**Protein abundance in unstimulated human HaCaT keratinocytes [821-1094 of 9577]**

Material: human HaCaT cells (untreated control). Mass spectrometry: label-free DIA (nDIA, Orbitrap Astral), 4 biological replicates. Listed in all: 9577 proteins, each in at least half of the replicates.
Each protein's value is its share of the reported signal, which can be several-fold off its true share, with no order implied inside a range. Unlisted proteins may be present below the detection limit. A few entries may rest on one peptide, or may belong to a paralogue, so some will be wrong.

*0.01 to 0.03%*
symbol,name
ABCE1,ATP-binding cassette sub-family E member 1
ABCF1,ATP-binding cassette sub-family F member 1
ACO2,"Aconitate hydratase, mitochondrial"
ACSL3,Fatty acid CoA ligase Acsl3
ACTR1A,Alpha-centractin
ADRM1,Proteasomal ubiquitin receptor ADRM1
AHNAK2,Protein AHNAK2
AK3,"GTP:AMP phosphotransferase AK3, mitochondrial"
AKR1A1,Aldo-keto reductase family 1 member A1
ALDH18A1,Delta-1-pyrroline-5-carboxylate synthase
ALDH7A1,Alpha-aminoadipic semialdehyde dehydrogenase
ALDH9A1,4-trimethylaminobutyraldehyde dehydrogenase
ALPI,Intestinal-type alkaline phosphatase
ANP32B,Acidic leucine-rich nuclear phosphoprotein 32 family member B
ANP32E,Acidic leucine-rich nuclear phosphoprotein 32 family member E
ANXA7,Annexin A7
AP1B1,AP-1 complex subunit beta-1
AP1G1,AP-1 complex subunit gamma-1
AP2A1,AP-2 complex subunit alpha-1
AP2B1,AP-2 complex subunit beta
APEH,Acylamino-acid-releasing enzyme
ARL3,ADP-ribosylation factor-like protein 3
ARL8B,ADP-ribosylation factor-like protein 8B
ARPC3,Actin-related protein 2/3 complex subunit 3
ARPC5L,Actin-related protein 2/3 complex subunit 5-like protein
ATOX1,Copper transport protein ATOX1
ATP5ME,"ATP synthase F(0) complex subunit e, mitochondrial"
ATP5MJ,"ATP synthase F(0) complex subunit j, mitochondrial"
ATP5PF,"ATP synthase peripheral stalk subunit F6, mitochondrial"
ATP6V1A,V-type proton ATPase catalytic subunit A
BASP1,Brain acid soluble protein 1
BCAM,Basal cell adhesion molecule
BCAP31,B-cell receptor-associated protein 31
BCLAF1,Bcl-2-associated transcription factor 1
BLMH,Bleomycin hydrolase
BUB3,Mitotic checkpoint protein BUB3
BZW1,eIF5-mimic protein 2
CAB39,Calcium-binding protein 39
CAD,Multifunctional protein CAD
CAND2,Cullin-associated NEDD8-dissociated protein 2
CAPZA2,F-actin-capping protein subunit alpha-2
CAST,Calpastatin
CAVIN3,Caveolae-associated protein 3
CDH3,Cadherin-3
CDK1,Cyclin-dependent kinase 1
CHD4,Chromodomain-helicase-DNA-binding protein 4
CHMP4B,Charged multivesicular body protein 4b
CLTA,Clathrin light chain A
CMPK1,UMP-CMP kinase
CNIH4,Protein cornichon homolog 4
CNPY2,Protein canopy homolog 2
COMT,Catechol O-methyltransferase
COPE,Coatomer subunit epsilon
COPG1,Coatomer subunit gamma-1
COPZ1,Coatomer subunit zeta-1
CPNE5,Copine-5
CRYZ,Quinone oxidoreductase
CYFIP1,Cytoplasmic FMR1-interacting protein 1
CYRIB,CYFIP-related Rac1 interactor B
DBNL,Drebrin-like protein
DCTPP1,dCTP pyrophosphatase 1
DDX27,Probable ATP-dependent RNA helicase DDX27
DDX50,ATP-dependent RNA helicase DDX50
DHCR24,Delta(24)-sterol reductase
DKC1,H/ACA ribonucleoprotein complex subunit DKC1
DLAT,"Dihydrolipoyllysine-residue acetyltransferase component of pyruvate dehydrogenase complex, mitochondrial"
DNAJA1,DnaJ homolog subfamily A member 1
DNAJA2,DnaJ homolog subfamily A member 2
DNAJB1,DnaJ homolog subfamily B member 1
DNAJB11,DnaJ homolog subfamily B member 11
DNAJC7,DnaJ homolog subfamily C member 7
DNAJC9,DnaJ homolog subfamily C member 9
DNM2,Dynamin-2
DPM1,Dolichol-phosphate mannosyltransferase subunit 1
DPY30,Protein dpy-30 homolog
DPYSL2,Dihydropyrimidinase-related protein 2
DSG2,Desmoglein-2
DSP,Desmoplakin
DYNC1I2,Cytoplasmic dynein 1 intermediate chain 2
DYNLL1,"Dynein light chain 1, cytoplasmic"
DYNLL2,"Dynein light chain 2, cytoplasmic"
DYNLRB1,Dynein light chain roadblock-type 1
EBNA1BP2,Probable rRNA-processing protein EBP2
ECI1,"Enoyl-CoA delta isomerase 1, mitochondrial"
EEF1A2,Elongation factor 1-alpha 2
EHD1,EH domain-containing protein 1
EIF1B,Eukaryotic translation initiation factor 1b
EIF3D,Eukaryotic translation initiation factor 3 subunit D
EIF3L,Eukaryotic translation initiation factor 3 subunit L
EIF3M,Eukaryotic translation initiation factor 3 subunit M
EIF4G2,Eukaryotic translation initiation factor 4 gamma 2
ELOB,Elongin-B
EPS8L2,Epidermal growth factor receptor kinase substrate 8-like protein 2
ERLIN2,Erlin-2
ESYT1,Extended synaptotagmin-1
FAM3C,Protein FAM3C
FARSB,Phenylalanine--tRNA ligase beta subunit
FBL,rRNA 2'-O-methyltransferase fibrillarin
FDXR,"NADPH:adrenodoxin oxidoreductase, mitochondrial"
FXR2,RNA-binding protein FXR2
FXYD3,FXYD domain-containing ion transport regulator 3
G3BP2,Ras GTPase-activating protein-binding protein 2
GGCT,Gamma-glutamylcyclotransferase
GNG12,Guanine nucleotide-binding protein G(I)/G(S)/G(O) subunit gamma-12
GPD2,"Glycerol-3-phosphate dehydrogenase, mitochondrial"
GRPEL1,"GrpE protein homolog 1, mitochondrial"
GSPT1,Eukaryotic peptide chain release factor GTP-binding subunit ERF3A
GSTK1,Glutathione S-transferase kappa 1
GTF2I,General transcription factor II-I
HDLBP,Vigilin
HEXB,Beta-hexosaminidase subunit beta
HIBADH,"3-hydroxyisobutyrate dehydrogenase, mitochondrial"
HK1,Hexokinase-1
HM13,Signal peptide peptidase
IDI1,Isopentenyl-diphosphate Delta-isomerase 1
IGF2BP2,Insulin-like growth factor 2 mRNA-binding protein 2
IMUP,Immortalization up-regulated protein
IPO4,Importin-4
IPO9,Importin-9
ITGA2,Integrin alpha-2
ITGA6,Integrin alpha-6
ITPA,Inosine triphosphate pyrophosphatase
IVL,Involucrin
KPNA2,Importin subunit alpha-1
KRT4,"Keratin, type II cytoskeletal 4"
KTN1,Kinectin
LARS1,"Leucine--tRNA ligase, cytoplasmic"
LUC7L2,Putative RNA-binding protein Luc7-like 2
LYPLA1,Acyl-protein thioesterase 1
MAPK1,Mitogen-activated protein kinase 1
MAPK4,Mitogen-activated protein kinase 4
MAPRE1,Microtubule-associated protein RP/EB family member 1
MCM3,DNA replication licensing factor MCM3
MCM4,DNA replication licensing factor MCM4
MCM5,DNA replication licensing factor MCM5
MCM6,DNA replication licensing factor MCM6
MCTS1,Malignant T-cell-amplified sequence 1
MGST3,"Glutathione S-transferase 3, mitochondrial"
MOB1B,MOB kinase activator 1B
MRPS23,Small ribosomal subunit protein mS23
MT-ATP6,ATP synthase F(0) complex subunit a
MTCH2,Mitochondrial carrier homolog 2
MYO1B,Unconventional myosin-Ib
NAMPT,Nicotinamide phosphoribosyltransferase
NAT10,RNA cytidine acetyltransferase
NCBP1,Nuclear cap-binding protein subunit 1
NDUFA5,NADH dehydrogenase [ubiquinone] 1 alpha subcomplex subunit 5
NDUFS1,"NADH-ubiquinone oxidoreductase 75 kDa subunit, mitochondrial"
NDUFV2,"NADH dehydrogenase [ubiquinone] flavoprotein 2, mitochondrial"
NEDD8,Ubiquitin-like protein NEDD8
NMT1,Glycylpeptide N-tetradecanoyltransferase 1
NOLC1,Nucleolar and coiled-body phosphoprotein 1
NOP2,28S rRNA (cytosine(4447)-C(5))-methyltransferase
NOP56,Nucleolar protein 56
NOP58,Nucleolar protein 58
NPM3,Nucleoplasmin-3
NSDHL,"Sterol-4-alpha-carboxylate 3-dehydrogenase, decarboxylating"
NSFL1C,NSFL1 cofactor p47
NSUN2,RNA cytosine C(5)-methyltransferase NSUN2
NUMA1,Nuclear mitotic apparatus protein 1
OSTF1,Osteoclast-stimulating factor 1
OXSR1,Serine/threonine-protein kinase OSR1
PBDC1,Protein PBDC1
PCDHB2,Protocadherin beta-2
PCNP,PEST proteolytic signal-containing nuclear protein
PDAP1,28 kDa heat- and acid-stable phosphoprotein
PDCD10,Programmed cell death protein 10
PDCD4,Programmed cell death protein 4
PDCD5,Programmed cell death protein 5
PDCD6,Programmed cell death protein 6
PDCD6IP,Programmed cell death 6-interacting protein
PDHA1,"Pyruvate dehydrogenase E1 component subunit alpha, somatic form, mitochondrial"
PDXK,Pyridoxal kinase
PFDN6,Prefoldin subunit 6
PGAM5,"Serine/threonine-protein phosphatase PGAM5, mitochondrial"
PGLS,6-phosphogluconolactonase
PKP3,Plakophilin-3
PNMA2,Paraneoplastic antigen Ma2
PPA2,"Inorganic pyrophosphatase 2, mitochondrial"
PPL,Periplakin
PPME1,Protein phosphatase methylesterase 1
PPP2R2A,Serine/threonine-protein phosphatase 2A 55 kDa regulatory subunit B alpha isoform
PRPF6,Pre-mRNA-processing factor 6
PSMB4,Proteasome subunit beta type-4
PSMD12,26S proteasome non-ATPase regulatory subunit 12
PSMD13,26S proteasome non-ATPase regulatory subunit 13
PSMD14,26S proteasome non-ATPase regulatory subunit 14
PSMD4,26S proteasome non-ATPase regulatory subunit 4
PSMD5,26S proteasome non-ATPase regulatory subunit 5
PSMD6,26S proteasome non-ATPase regulatory subunit 6
PSMD7,26S proteasome non-ATPase regulatory subunit 7
PSMF1,Proteasome inhibitor PI31 subunit
PSPH,Phosphoserine phosphatase
PTPN1,Tyrosine-protein phosphatase non-receptor type 1
PUF60,Poly(U)-binding-splicing factor PUF60
PYCARD,Apoptosis-associated speck-like protein containing a CARD
PYGB,"Glycogen phosphorylase, brain form"
PYHIN1,Pyrin and HIN domain-containing protein 1
RAB10,Ras-related protein Rab-10
RAB1A,Ras-related protein Rab-1A
RAB25,Ras-related protein Rab-25
RAB2A,Ras-related protein Rab-2A
RAC1,Ras-related C3 botulinum toxin substrate 1
RANGAP1,Ran GTPase-activating protein 1
RBM14,RNA-binding protein 14
RBM39,RNA-binding protein 39
REEP5,Receptor expression-enhancing protein 5
RHOC,Rho-related GTP-binding protein RhoC
RPA1,Replication protein A 70 kDa DNA-binding subunit
RPA3,Replication protein A 14 kDa subunit
RRBP1,Ribosome-binding protein 1
RRM1,Ribonucleoside-diphosphate reductase large subunit
RTCB,RNA-splicing ligase RtcB homolog
RTN3,Reticulon-3
RTRAF,"RNA transcription, translation and transport factor protein"
SBDS,Ribosome maturation protein SBDS
SCD,Stearoyl-CoA desaturase
SDC1,Syndecan-1
SDHA,"Succinate dehydrogenase [ubiquinone] flavoprotein subunit, mitochondrial"
SDHB,"Succinate dehydrogenase [ubiquinone] iron-sulfur subunit, mitochondrial"
SEC24C,Protein transport protein Sec24C
SEPTIN2,Septin-2
SERPINB1,Leukocyte elastase inhibitor
SF3A1,Splicing factor 3A subunit 1
SF3A3,Splicing factor 3A subunit 3
SFXN1,Sideroflexin-1
SH3GL2,Endophilin-A1
SLC25A1,"Tricarboxylate transport protein, mitochondrial"
SLC25A13,"Electrogenic aspartate/glutamate antiporter SLC25A13, mitochondrial"
SLC25A24,Mitochondrial adenyl nucleotide antiporter SLC25A24
SNCG,Gamma-synuclein
SNRNP200,U5 small nuclear ribonucleoprotein 200 kDa helicase
SNX1,Sorting nexin-1
SORD,Sorbitol dehydrogenase
SPINT1,Kunitz-type protease inhibitor 1
SQOR,"Sulfide:quinone oxidoreductase, mitochondrial"
SRP9,Signal recognition particle 9 kDa protein
SRPRB,Signal recognition particle receptor subunit beta
SRRM2,Serine/arginine repetitive matrix protein 2
SRRT,Serrate RNA effector molecule homolog
STK24,Serine/threonine-protein kinase 24
SYNGR2,Synaptogyrin-2
TARDBP,TAR DNA-binding protein 43
TARS3,"Threonine--tRNA ligase 2, cytoplasmic"
TBCA,Tubulin-specific chaperone A
TCOF1,Treacle protein
TES,Testin
TFG,Protein TFG
TIMM13,Mitochondrial import inner membrane translocase subunit Tim13
TIMM44,Mitochondrial import inner membrane translocase subunit TIM44
TMEM167A,Protein kish-A
TNPO2,Transportin-2
TOMM20,Mitochondrial import receptor subunit TOM20 homolog
TOP1,DNA topoisomerase 1
TOP2A,DNA topoisomerase 2-alpha
TOR1AIP1,Torsin-1A-interacting protein 1
TPR,Nucleoprotein TPR
TRA2A,Transformer-2 protein homolog alpha
TTLL12,Tubulin--tyrosine ligase-like protein 12
TUBA1C,Tubulin alpha-1C chain
U2AF1,Splicing factor U2AF 35 kDa subunit
UBE2D2,Ubiquitin-conjugating enzyme E2 D2
UBE2M,NEDD8-conjugating enzyme Ubc12
UBE2N,Ubiquitin-conjugating enzyme E2 N
UGDH,UDP-glucose 6-dehydrogenase
UMPS,Uridine 5'-monophosphate synthase
UQCR11,Cytochrome b-c1 complex subunit 10
UQCRB,Cytochrome b-c1 complex subunit 7
VSNL1,Visinin-like protein 1
WDR77,Methylosome protein WDR77
XPNPEP1,Xaa-Pro aminopeptidase 1
XPO5,Exportin-5
XRN2,5'-3' exoribonuclease 2
YARS1,"Tyrosine--tRNA ligase, cytoplasmic"